Title: Polar metabolites in portal vein plasma of high-fat-fed 129S6 mice

Portal vein blood drains the intestine and carries gut-absorbed and microbially produced compounds to the liver before they reach the general circulation. It was sampled from male 129S6 mice, a strain resistant to diet-induced obesity, after twelve weeks on a 60% fat diet and a brief fast. Plasma was profiled for polar metabolites by hydrophilic-interaction liquid chromatography and mass spectrometry in negative ion mode.

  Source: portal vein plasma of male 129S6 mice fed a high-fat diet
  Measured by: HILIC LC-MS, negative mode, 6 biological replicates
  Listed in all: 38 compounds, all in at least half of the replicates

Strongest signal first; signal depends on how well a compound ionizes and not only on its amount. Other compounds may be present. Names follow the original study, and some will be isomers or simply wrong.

1. Lactic acid
2. Hydroxybutyric acid or Hydroxyisobutyric acid
3. 3-Methyl-2-oxovaleric acid or 4-Methyl-2-oxovaleric acid
4. Uracil
5. 2-Oxoisovaleric acid
6. Erythronic acid or Threonic acid
7. Taurodeoxycholic acid or Taurochenodeoxycholic acid
8. 2-Oxoglutaric acid
9. 2-Hydroxyglutaric acid
10. Citric acid or Isocitric acid
11. Adipic acid or Methylglutaric acid
12. Hexose
13. Ethyl glucuronide
14. Pseudouridine
15. Sucrose or Lactose or Trehalose
16. Cytidine
17. Sorbitol
18. Glyceric acid
19. Quinolinic acid
20. Inositol
21. Uridine
22. Aspartic acid
23. Succinic acid
24. Fumaric acid or Maleic acid
25. Homovanillic acid
26. Adenine
27. Pantothenic acid
28. Adonitol or Arabitol
29. 2-Hydroxy-3-methylvaleric acid or Hydroxyisocaproic acid
30. N-Acetylglutamic acid
31. Thymine
32. 4-Hydroxybenzaldehyde
33. Glutamic acid
34. 2-Aminobutyric acid
35. Sebacic acid
36. Indolelactic acid
37. Malonic acid
38. Suberic acid

Lactate, hydroxybutyrate and the branched-chain keto acids dominate the list, followed by uracil and erythronate/threonate. Several entries are unresolved isomer groups. Intensity ranks reflect ionization efficiency as well as amount.